== Caenorhabditis elegans sod-1 Superoxide dismutase [Cu-Zn] [P34697] ==

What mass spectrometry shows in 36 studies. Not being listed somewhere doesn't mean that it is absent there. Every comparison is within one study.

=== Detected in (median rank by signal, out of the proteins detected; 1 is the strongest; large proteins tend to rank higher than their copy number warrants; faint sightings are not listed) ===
dauer larva: rank 98 of 3100 (1 study)
whole worm: rank 120 of 1400 (1 study)
whole organism: rank 210 of 3800 (7 studies, 22 to 640)
larva: rank 220 of 3300 (1 study)
gravid adult: rank 280 of 3400 (1 study)
whole animal: rank 330 of 4300 (5 studies, 16 to 1200)
embryo: rank 250 of 1900 (1 study)
whole body: rank 430 of 4900 (10 studies, middle half 290 to 660)
L4 larva: rank 380 of 3800 (2 studies, 250 to 510)
adult worm: rank 360 of 2100 (1 study)
gonad: rank 410 of 2500 (1 study)
young adult: rank 720 of 4900 (3 studies, 370 to 1300)
intestine: rank 590 of 2100 (1 study)
germline: rank 450 of 720 (1 study)

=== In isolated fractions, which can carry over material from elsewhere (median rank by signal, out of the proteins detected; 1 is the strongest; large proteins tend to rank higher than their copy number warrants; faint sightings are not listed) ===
whole-animal lysate, soluble fraction: rank 92 of 4000 (1 study)
larva, soluble fraction: rank 69 of 790 (1 study)
L4 larva, mitochondria: rank 680 of 5900 (1 study)
whole animal, insoluble fraction: rank 790 of 3900 (1 study)
whole animal, polysomes: rank 700 of 2900 (1 study)

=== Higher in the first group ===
adult day 10 vs adult day 1, in single whole adult Caenorhabditis elegans worms: 2.2× (n=10)
adult day 5 vs adult day 1, in single whole adult Caenorhabditis elegans worms: 1.8× (n=11)
UV-B (60 mJ/cm2, 6 h) vs mock treatment, in whole L1 larvae of Caenorhabditis elegans lin-52(n771) mutants: 1.7× (n=5)
day 5 vs day 1 of adulthood, wild type, in whole adult C. elegans worms: 1.7× (n=4)
day 15 vs day 1 of adulthood, wild type, in whole adult C. elegans worms: 1.8× (n=4)

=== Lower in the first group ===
L3 larvae (exiting dauer) vs dauer larvae, in whole daf-2(e1370) mutant Caenorhabditis elegans larvae: 2× (n=3)
day 6 vs day 0, wild type, in insoluble protein aggregates from Caenorhabditis elegans: 1.9× (n=3)
added Sip1 vs no added chaperone, in insoluble fraction of lysate from non-synchronized hsp-17 deletion Caenorhabditis elegans heated at 37 °C: 6.9× (n=4)
vhl-1(ok161) mutant vs wild type, in young adult Caenorhabditis elegans worms: 2.3× (n=3)